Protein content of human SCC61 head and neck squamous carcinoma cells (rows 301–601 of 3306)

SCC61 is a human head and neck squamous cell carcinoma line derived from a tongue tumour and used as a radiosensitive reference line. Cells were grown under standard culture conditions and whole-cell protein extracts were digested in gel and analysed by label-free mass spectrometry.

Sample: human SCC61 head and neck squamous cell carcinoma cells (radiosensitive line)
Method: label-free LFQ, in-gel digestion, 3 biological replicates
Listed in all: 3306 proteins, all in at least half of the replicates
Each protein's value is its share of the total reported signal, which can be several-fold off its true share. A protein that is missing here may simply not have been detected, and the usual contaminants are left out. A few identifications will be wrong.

| Gene | Protein id | Description | Abundance (ppm) |
| --- | --- | --- | --- |
| PDE6H | F8W1R7 | Myosin light polypeptide 6 | 590 |
| CALU | O43852 | Calumenin | 590 |
| HDGF | P51858 | Hepatoma-derived growth factor | 590 |
| SERPINB2 | P05120 | Plasminogen activator inhibitor 2 | 590 |
| SRSF1 | J3KTL2 | Serine/arginine-rich splicing factor 1 | 590 |
| PSME2 | A0A087X1Z3 | Proteasome activator complex subunit 2 | 580 |
| ARF4 | P18085 | ADP-ribosylation factor 4 | 580 |
| CDV3 | Q9UKY7 | Protein CDV3 homolog | 580 |
| ATP2A2 | P16615 | Sarcoplasmic/endoplasmic reticulum calcium ATPase 2 | 580 |
| CAPZA1 | P52907 | F-actin-capping protein subunit alpha-1 | 580 |
| PSME1 | Q06323 | Proteasome activator complex subunit 1 | 570 |
| BZW1 | Q7L1Q6 | eIF5-mimic protein 2 | 570 |
| NQO1 | B4DLR8 | NAD(P)H dehydrogenase [quinone] 1 | 570 |
| SFPQ | P23246 | Splicing factor, proline- and glutamine-rich | 570 |
| EIF2S1 | P05198 | Eukaryotic translation initiation factor 2 subunit 1 | 570 |
| COPB1 | P53618 | Coatomer subunit beta | 570 |
| UPF1 | Q92900 | Regulator of nonsense transcripts 1 | 560 |
| DHX9 | Q08211 | ATP-dependent RNA helicase A | 560 |
| VARS1 | P26640 | Valine--tRNA ligase | 560 |
| DSP | P15924 | Desmoplakin | 560 |
| TRIM28 | Q13263 | Transcription intermediary factor 1-beta | 550 |
| HLA-C | P10321 | HLA class I histocompatibility antigen, C alpha chain | 550 |
| EFHD2 | Q96C19 | EF-hand domain-containing protein D2 | 550 |
| S100A10 | P60903 | Protein S100-A10 | 550 |
| ARHGDIB | P52566 | Rho GDP-dissociation inhibitor 2 | 550 |
| APMAP | Q9HDC9 | Adipocyte plasma membrane-associated protein | 550 |
| HYOU1 | A0A087X054 | Hypoxia up-regulated protein 1 | 550 |
| PTBP1 | A6NLN1 | Polypyrimidine tract-binding protein 1 | 540 |
| CAV1 | Q03135 | Caveolin-1 | 540 |
| CSTB | P04080 | Cystatin-B | 540 |
| EIF5B | A0A087WUT6 | Eukaryotic translation initiation factor 5B | 540 |
| CSNK2A1 | E7EU96 | Casein kinase II subunit alpha | 540 |
| EEA1 | Q15075 | Early endosome antigen 1 | 540 |
| CD44 | P16070 | CD44 antigen | 540 |
| AARS1 | P49588 | Alanine--tRNA ligase, cytoplasmic | 540 |
| PAICS | P22234 | Bifunctional phosphoribosylaminoimidazole carboxylase/phosphoribosylaminoimidazole succinocarboxamide synthetase | 540 |
| CDC42 | P60953 | Cell division control protein 42 homolog | 530 |
| PSMA3 | P25788 | Proteasome subunit alpha type-3 | 530 |
| PPP2R1A | P30153 | Serine/threonine-protein phosphatase 2A 65 kDa regulatory subunit A alpha isoform | 530 |
| BTF3 | P20290 | Transcription factor BTF3 | 530 |
| GDI2 | P50395 | Rab GDP dissociation inhibitor beta | 530 |
| EIF3E | P60228 | Eukaryotic translation initiation factor 3 subunit E | 530 |
| CDC37 | Q16543 | Hsp90 co-chaperone Cdc37 | 530 |
| F3 | P13726 | Tissue factor | 520 |
| PDIA4 | P13667 | Protein disulfide-isomerase A4 | 520 |
| CAPZB | B1AK87 | F-actin-capping protein subunit beta | 520 |
| STRAP | Q9Y3F4 | Serine-threonine kinase receptor-associated protein | 520 |
| HNRNPAB | D6R9P3 | Heterogeneous nuclear ribonucleoprotein A/B | 520 |
| NIBAN2 | Q96TA1 | Protein Niban 2 | 520 |
| DDOST | A0A0C4DGS1 | Dolichyl-diphosphooligosaccharide--protein glycosyltransferase 48 kDa subunit | 520 |
| FEN1 | P39748 | Flap endonuclease 1 | 520 |
| TXNRD1 | A0A087WSW9 | Thioredoxin reductase 1, cytoplasmic | 520 |
| APEX1 | P27695 | DNA repair nuclease/redox regulator APEX1 | 520 |
| PRDX2 | P32119 | Peroxiredoxin-2 | 520 |
| ILF3 | Q12906 | Interleukin enhancer-binding factor 3 | 520 |
| LIMA1 | Q9UHB6 | LIM domain and actin-binding protein 1 | 510 |
| G6PD | P11413 | Glucose-6-phosphate 1-dehydrogenase | 510 |
| CCT3 | P49368 | T-complex protein 1 subunit gamma | 510 |
| COPG1 | Q9Y678 | Coatomer subunit gamma-1 | 510 |
| CTNND1 | O60716 | Catenin delta-1 | 510 |
| PSMA4 | P25789 | Proteasome subunit alpha type-4 | 510 |
| EIF2S3 | P41091 | Eukaryotic translation initiation factor 2 subunit 3 | 500 |
| ILF2 | B4DY09 | Interleukin enhancer-binding factor 2 | 500 |
| IDH1 | O75874 | Isocitrate dehydrogenase [NADP] cytoplasmic | 500 |
| GMPS | P49915 | GMP synthase [glutamine-hydrolyzing] | 500 |
| GART | P22102 | Trifunctional purine biosynthetic protein adenosine-3 | 500 |
| RARS1 | P54136 | Arginine--tRNA ligase, cytoplasmic | 500 |
| SRSF7 | A0A0B4J1Z1 | Serine/arginine-rich splicing factor 7 | 500 |
| TPD52 | P55327 | Tumor protein D52 | 500 |
| IARS1 | P41252 | Isoleucine--tRNA ligase, cytoplasmic | 500 |
| RDX | P35241 | Radixin | 490 |
| XPO1 | O14980 | Exportin-1 | 490 |
| IMPDH2 | P12268 | Inosine-5'-monophosphate dehydrogenase 2 | 490 |
| DDX39B | Q13838 | Spliceosome RNA helicase DDX39B | 490 |
| FUS | P35637 | RNA-binding protein FUS | 490 |
| JUP | P14923 | Junction plakoglobin | 490 |
| ATP1A1 | P05023 | Sodium/potassium-transporting ATPase subunit alpha-1 | 490 |
| FUBP1 | Q96AE4 | Far upstream element-binding protein 1 | 490 |
| EIF6 | P56537 | Eukaryotic translation initiation factor 6 | 480 |
| EIF3C | Q99613 | Eukaryotic translation initiation factor 3 subunit C | 480 |
| MAP4 | E7EVA0 | Microtubule-associated protein | 480 |
| ADK | P55263 | Adenosine kinase | 480 |
| S100A2 | P29034 | Protein S100-A2 | 480 |
| DIAPH1 | A0A0G2JH68 | Protein diaphanous homolog 1 | 470 |
| PSMC5 | P62195 | 26S proteasome regulatory subunit 8 | 470 |
| ST13 | P50502 | Hsc70-interacting protein | 470 |
| GLRX3 | O76003 | Glutaredoxin-3 | 470 |
| CYB5R3 | P00387 | NADH-cytochrome b5 reductase 3 | 470 |
| PSMB7 | Q99436 | Proteasome subunit beta type-7 | 460 |
| HNRNPA3 | P51991 | Heterogeneous nuclear ribonucleoprotein A3 | 460 |
| SND1 | Q7KZF4 | Staphylococcal nuclease domain-containing protein 1 | 460 |
| RAD23B | P54727 | UV excision repair protein RAD23 homolog B | 460 |
| ARPC2 | O15144 | Actin-related protein 2/3 complex subunit 2 | 460 |
| RPS12 | P25398 | Small ribosomal subunit protein eS12 | 460 |
| PTGES3 | A0A087WYT3 | Prostaglandin E synthase 3 | 460 |
| CMPK1 | P30085 | UMP-CMP kinase | 460 |
| SMC2 | O95347 | Structural maintenance of chromosomes protein 2 | 450 |
| RAB7A | P51149 | Ras-related protein Rab-7a | 450 |
| RAB11B | Q15907 | Ras-related protein Rab-11B | 450 |
| RTN4 | F8W914 | Reticulon | 450 |
| PSMC6 | A0A087X2I1 | 26S protease regulatory subunit 10B | 450 |
| CBX3 | Q13185 | Chromobox protein homolog 3 | 450 |
| GSN | P06396 | Gelsolin | 450 |
| CSDE1 | O75534 | Cold shock domain-containing protein E1 | 450 |
| ETFA | P13804 | Electron transfer flavoprotein subunit alpha, mitochondrial | 440 |
| CTTN | Q14247 | Src substrate cortactin | 440 |
| CCT7 | Q99832 | T-complex protein 1 subunit eta | 440 |
| STMN1 | P16949 | Stathmin | 440 |
| PSMC1 | P62191 | 26S proteasome regulatory subunit 4 | 440 |
| ANP32A | H0YN26 | Acidic leucine-rich nuclear phosphoprotein 32 family member A | 440 |
| CORO1C | Q9ULV4 | Coronin-1C | 440 |
| PARP1 | P09874 | Poly [ADP-ribose] polymerase 1 | 440 |
| HNRNPA0 | Q13151 | Heterogeneous nuclear ribonucleoprotein A0 | 440 |
| EMD | P50402 | Emerin | 440 |
| ASS1 | P00966 | Argininosuccinate synthase | 440 |
| NANS | Q9NR45 | N-acetylneuraminate-9-phosphate synthase | 440 |
| RAB5C | P51148 | Ras-related protein Rab-5C | 430 |
| AKR1B1 | P15121 | Aldo-keto reductase family 1 member B1 | 430 |
| KHSRP | A0A087WTP3 | Far upstream element-binding protein 2 | 430 |
| AIMP1 | Q12904 | Aminoacyl tRNA synthase complex-interacting multifunctional protein 1 | 420 |
| LGALS3 | P17931 | Galectin-3 | 420 |
| EPS8L2 | Q9H6S3 | Epidermal growth factor receptor kinase substrate 8-like protein 2 | 420 |
| DNAJA1 | P31689 | DnaJ homolog subfamily A member 1 | 420 |
| ETFB | P38117 | Electron transfer flavoprotein subunit beta | 420 |
| PGRMC1 | O00264 | Membrane-associated progesterone receptor component 1 | 420 |
| MATR3 | A8MXP9 | Matrin-3 | 420 |
| CAST | P20810 | Calpastatin | 420 |
| PSAT1 | Q9Y617 | Phosphoserine aminotransferase | 420 |
| DBNL | Q9UJU6 | Drebrin-like protein | 420 |
| CACYBP | Q9HB71 | Calcyclin-binding protein | 410 |
| RPL37A | C9J4Z3 | 60S ribosomal protein L37a | 410 |
| ARL6IP1 | H3BN98 | ADP-ribosylation factor-like protein 6-interacting protein 1 | 410 |
| COPA | P53621 | Coatomer subunit alpha | 410 |
| PPP1CA | P62136 | Serine/threonine-protein phosphatase PP1-alpha catalytic subunit | 410 |
| UBE2N | P61088 | Ubiquitin-conjugating enzyme E2 N | 410 |
| RBMX | P38159 | RNA-binding motif protein, X chromosome | 410 |
| BAG3 | O95817 | BAG family molecular chaperone regulator 3 | 400 |
| GGCT | O75223 | Gamma-glutamylcyclotransferase | 400 |
| GSTO1 | P78417 | Glutathione S-transferase omega-1 | 400 |
| VPS35 | Q96QK1 | Vacuolar protein sorting-associated protein 35 | 400 |
| CAPRIN1 | Q14444 | Caprin-1 | 400 |
| EIF3F | O00303 | Eukaryotic translation initiation factor 3 subunit F | 390 |
| DNAJA2 | O60884 | DnaJ homolog subfamily A member 2 | 390 |
| RPL30 | E5RI99 | 60S ribosomal protein L30 | 390 |
| MCM6 | Q14566 | DNA replication licensing factor MCM6 | 390 |
| PSMB2 | P49721 | Proteasome subunit beta type-2 | 380 |
| BUB3 | O43684 | Mitotic checkpoint protein BUB3 | 380 |
| RAB14 | P61106 | Ras-related protein Rab-14 | 380 |
| FKBP4 | Q02790 | Peptidyl-prolyl cis-trans isomerase FKBP4 | 380 |
| NUDT21 | O43809 | Cleavage and polyadenylation specificity factor subunit 5 | 380 |
| STAT1 | P42224 | Signal transducer and activator of transcription 1-alpha/beta | 380 |
| SHMT2 | P34897 | Serine hydroxymethyltransferase, mitochondrial | 380 |
| DDX1 | Q92499 | ATP-dependent RNA helicase DDX1 | 380 |
| ERAP2 | Q6P179 | Endoplasmic reticulum aminopeptidase 2 | 380 |
| TNKS1BP1 | Q9C0C2 | 182 kDa tankyrase-1-binding protein | 380 |
| USP5 | P45974 | Ubiquitin carboxyl-terminal hydrolase 5 | 370 |
| TMPO | P42166 | Lamina-associated polypeptide 2, isoform alpha | 370 |
| TMX1 | Q9H3N1 | Thioredoxin-related transmembrane protein 1 | 370 |
| RNH1 | P13489 | Ribonuclease inhibitor | 370 |
| GLUD1 | P00367 | Glutamate dehydrogenase 1, mitochondrial | 370 |
| EIF3I | Q13347 | Eukaryotic translation initiation factor 3 subunit I | 370 |
| ANXA7 | P20073 | Annexin A7 | 370 |
| PSMD4 | P55036 | 26S proteasome non-ATPase regulatory subunit 4 | 370 |
| EIF3J | O75822 | Eukaryotic translation initiation factor 3 subunit J | 360 |
| MCM4 | P33991 | DNA replication licensing factor MCM4 | 360 |
| TCP1 | P17987 | T-complex protein 1 subunit alpha | 360 |
| SEPT2 | B5MCX3 | Septin-2 | 360 |
| NASP | P49321 | Nuclear autoantigenic sperm protein | 360 |
| RPLP1 | P05386 | Large ribosomal subunit protein P1 | 360 |
| TRAP1 | Q12931 | Heat shock protein 75 kDa, mitochondrial | 360 |
| MCM3 | P25205 | DNA replication licensing factor MCM3 | 360 |
| QARS1 | P47897 | Glutamine--tRNA ligase | 360 |
| ATP1B3 | P54709 | Sodium/potassium-transporting ATPase subunit beta-3 | 350 |
| DCTN2 | Q13561 | Dynactin subunit 2 | 350 |
| MCM2 | P49736 | DNA replication licensing factor MCM2 | 350 |
| AK2 | F8W1A4 | Adenylate kinase 2, mitochondrial | 350 |
| CTSD | P07339 | Cathepsin D | 350 |
| PPM1G | O15355 | Protein phosphatase 1G | 350 |
| KIF5B | P33176 | Kinesin-1 heavy chain | 350 |
| ERP44 | Q9BS26 | Endoplasmic reticulum resident protein 44 | 350 |
| MVP | Q14764 | Major vault protein | 350 |
| PSMD13 | Q9UNM6 | 26S proteasome non-ATPase regulatory subunit 13 | 350 |
| EIF4A3 | P38919 | Eukaryotic initiation factor 4A-III | 350 |
| RHOA | P61586 | Transforming protein RhoA | 350 |
| SEPT7 | E7ES33 | Septin-7 | 340 |
| CLTB | P09497 | Clathrin light chain B | 340 |
| RAP1B | P61224 | Ras-related protein Rap-1b | 340 |
| RPL22 | P35268 | Large ribosomal subunit protein eL22 | 340 |
| KARS1 | Q15046 | Lysine--tRNA ligase | 340 |
| CBR1 | P16152 | Carbonyl reductase [NADPH] 1 | 340 |
| SNRPD1 | P62314 | Small nuclear ribonucleoprotein Sm D1 | 340 |
| RAC1 | P63000 | Ras-related C3 botulinum toxin substrate 1 | 340 |
| ACADVL | P49748 | Very long-chain specific acyl-CoA dehydrogenase, mitochondrial | 340 |
| ITGB1 | P05556 | Integrin beta-1 | 340 |
| BLVRB | P30043 | Flavin reductase (NADPH) | 330 |
| P4HA1 | P13674 | Prolyl 4-hydroxylase subunit alpha-1 | 330 |
| HPRT1 | P00492 | Hypoxanthine-guanine phosphoribosyltransferase | 330 |
| PSME3 | P61289 | Proteasome activator complex subunit 3 | 330 |
| PRDX4 | Q13162 | Peroxiredoxin-4 | 330 |
| PSMD1 | Q99460 | 26S proteasome non-ATPase regulatory subunit 1 | 330 |
| GOT1 | P17174 | Aspartate aminotransferase, cytoplasmic | 330 |
| SF3B1 | O75533 | Splicing factor 3B subunit 1 | 330 |
| UBE2L3 | P68036 | Ubiquitin-conjugating enzyme E2 L3 | 330 |
| ALPP | P05187 | Alkaline phosphatase, placental type | 320 |
| RPS15 | K7ELC2 | 40S ribosomal protein S15 | 320 |
| VAPB | O95292 | Vesicle-associated membrane protein-associated protein B/C | 320 |
| EFTUD2 | Q15029 | 116 kDa U5 small nuclear ribonucleoprotein component | 320 |
| OTUB1 | J3KR44 | Ubiquitin thioesterase OTUB1 | 320 |
| FKBP3 | Q00688 | Peptidyl-prolyl cis-trans isomerase FKBP3 | 320 |
| PGLS | O95336 | 6-phosphogluconolactonase | 320 |
| SOD1 | P00441 | Superoxide dismutase [Cu-Zn] | 320 |
| DSTN | P60981 | Destrin | 310 |
| PRDX5 | P30044 | Peroxiredoxin-5, mitochondrial | 310 |
| XRN2 | Q9H0D6 | 5'-3' exoribonuclease 2 | 310 |
| ERP29 | P30040 | Endoplasmic reticulum resident protein 29 | 310 |
| ECHS1 | P30084 | Enoyl-CoA hydratase, mitochondrial | 310 |
| CLTA | P09496 | Clathrin light chain A | 310 |
| TNPO1 | Q92973 | Transportin-1 | 310 |
| MIF | P14174 | Macrophage migration inhibitory factor | 310 |
| CAPN1 | P07384 | Calpain-1 catalytic subunit | 310 |
| PFKP | Q01813 | ATP-dependent 6-phosphofructokinase, platelet type | 310 |
| SF3A1 | Q15459 | Splicing factor 3A subunit 1 | 310 |
| LTA4H | P09960 | Leukotriene A-4 hydrolase | 310 |
| MCM7 | P33993 | DNA replication licensing factor MCM7 | 310 |
| RPL36A | J3KQN4 | 60S ribosomal protein L36a | 310 |
| PRDX3 | P30048 | Thioredoxin-dependent peroxide reductase, mitochondrial | 310 |
| PSMB6 | P28072 | Proteasome subunit beta type-6 | 310 |
| FAM120A | Q9NZB2 | Constitutive coactivator of PPAR-gamma-like protein 1 | 310 |
| C7orf55 | A0A0A6YYJ8 | UPF0562 protein C7orf55 | 300 |
| HINT1 | P49773 | Adenosine 5'-monophosphoramidase HINT1 | 300 |
| PAWR | Q96IZ0 | PRKC apoptosis WT1 regulator protein | 300 |
| ACLY | P53396 | ATP-citrate synthase | 300 |
| LARP1 | Q6PKG0 | La-related protein 1 | 300 |
| EIF3S3 | B3KS98 | Eukaryotic translation initiation factor 3 subunit H | 300 |
| PSMD3 | O43242 | 26S proteasome non-ATPase regulatory subunit 3 | 300 |
| SSRP1 | Q08945 | FACT complex subunit SSRP1 | 300 |
| HADHA | P40939 | Trifunctional enzyme subunit alpha, mitochondrial | 300 |
| PXN | F5GZ78 | Paxillin | 290 |
| ENO2 | P09104 | Gamma-enolase | 290 |
| TRIM29 | Q14134 | Tripartite motif-containing protein 29 | 290 |
| YWHAH | Q04917 | 14-3-3 protein eta | 290 |
| AHSA1 | O95433 | Activator of 90 kDa heat shock protein ATPase homolog 1 | 290 |
| EPB41L1 | Q9H4G0 | Band 4.1-like protein 1 | 290 |
| PITPNB | A0A0A0MSW4 | Phosphatidylinositol transfer protein beta isoform | 290 |
| DPP3 | G3V1D3 | Dipeptidyl peptidase 3 | 290 |
| SNRPA1 | P09661 | U2 small nuclear ribonucleoprotein A' | 290 |
| WDR1 | O75083 | WD repeat-containing protein 1 | 290 |
| SF3B2 | Q13435 | Splicing factor 3B subunit 2 | 290 |
| SEPTIN9 | Q9UHD8 | Septin-9 | 290 |
| EEF1A2 | Q05639 | Elongation factor 1-alpha 2 | 290 |
| VDAC1 | P21796 | Non-selective voltage-gated ion channel VDAC1 | 290 |
| SMC4 | E9PD53 | Structural maintenance of chromosomes protein | 280 |
| H2BC21 | Q16778 | Histone H2B type 2-E | 280 |
| ACTR2 | P61160 | Actin-related protein 2 | 280 |
| RRM2 | P31350 | Ribonucleoside-diphosphate reductase subunit M2 | 280 |
| DDX17 | Q92841 | Probable ATP-dependent RNA helicase DDX17 | 280 |
| RPS27 | P42677 | Small ribosomal subunit protein eS27 | 280 |
| YARS1 | P54577 | Tyrosine--tRNA ligase, cytoplasmic | 280 |
| CAVIN1 | Q6NZI2 | Caveolae-associated protein 1 | 280 |
| EIF4G2 | D3DQV9 | Eukaryotic translation initiation factor 4 gamma 2 | 280 |
| IGF2BP3 | O00425 | Insulin-like growth factor 2 mRNA-binding protein 3 | 280 |
| HSD17B12 | Q53GQ0 | Very-long-chain 3-oxoacyl-CoA reductase | 270 |
| LRPAP1 | P30533 | Alpha-2-macroglobulin receptor-associated protein | 270 |
| RAB6A | P20340 | Ras-related protein Rab-6A | 270 |
| HLA-B | P01889 | HLA class I histocompatibility antigen, B alpha chain | 270 |
| PSMC3 | R4GNH3 | 26S protease regulatory subunit 6A | 270 |
| LAMA3 | K7EIP4 | Laminin subunit alpha-3 | 270 |
| SEC22B | O75396 | Vesicle-trafficking protein SEC22b | 270 |
| WARS1 | P23381 | Tryptophan--tRNA ligase, cytoplasmic | 270 |
| IPO9 | Q96P70 | Importin-9 | 270 |
| FHL2 | J3KNW4 | Four and a half LIM domains protein 2 | 270 |
| PRRC2C | E7EPN9 | Protein PRRC2C | 270 |
| APRT | P07741 | Adenine phosphoribosyltransferase | 270 |
| EHD1 | A0A024R571 | EH domain-containing protein 1 | 270 |
| VAPA | Q9P0L0 | Vesicle-associated membrane protein-associated protein A | 270 |
| C1QBP | Q07021 | Complement component 1 Q subcomponent-binding protein, mitochondrial | 270 |
| NONO | Q15233 | Non-POU domain-containing octamer-binding protein | 270 |
| HNRNPL | P14866 | Heterogeneous nuclear ribonucleoprotein L | 270 |
| SUPT16H | Q9Y5B9 | FACT complex subunit SPT16 | 270 |
| DNAJB1 | P25685 | DnaJ homolog subfamily B member 1 | 270 |
| RPS29 | P62273 | Small ribosomal subunit protein uS14 | 270 |
| DCTN1 | E7EX90 | Dynactin subunit 1 | 270 |
| PYGB | P11216 | Glycogen phosphorylase, brain form | 270 |
| ALDH18A1 | P54886 | Delta-1-pyrroline-5-carboxylate synthase | 270 |
| CAPG | P40121 | Macrophage-capping protein | 260 |
| PSMB4 | P28070 | Proteasome subunit beta type-4 | 260 |
| SQOR | Q9Y6N5 | Sulfide:quinone oxidoreductase, mitochondrial | 260 |
| SFSWAP | Q12872 | Splicing factor, suppressor of white-apricot homolog | 260 |
| EIF3L | B0QY89 | Eukaryotic translation initiation factor 3 subunit L | 260 |
| AP2B1 | P63010 | AP-2 complex subunit beta | 260 |
| PABPC4 | B1ANR0 | Polyadenylate-binding protein 4 | 260 |
| PPP1R12A | O14974 | Protein phosphatase 1 regulatory subunit 12A | 260 |
| HNRNPM | P52272 | Heterogeneous nuclear ribonucleoprotein M | 260 |
| FAM83H | Q6ZRV2 | Protein FAM83H | 260 |
| PSM8 | X5D2R7 | Proteasome subunit beta type | 260 |
| ARCN1 | P48444 | Coatomer subunit delta | 260 |
| ALYREF | E9PB61 | THO complex subunit 4 | 260 |
| CAPN2 | P17655 | Calpain-2 catalytic subunit | 260 |
| SUB1 | P53999 | Activated RNA polymerase II transcriptional coactivator p15 | 260 |
| TSN | E9PGT1 | Translin | 260 |
| RUVBL2 | Q9Y230 | RuvB-like 2 | 260 |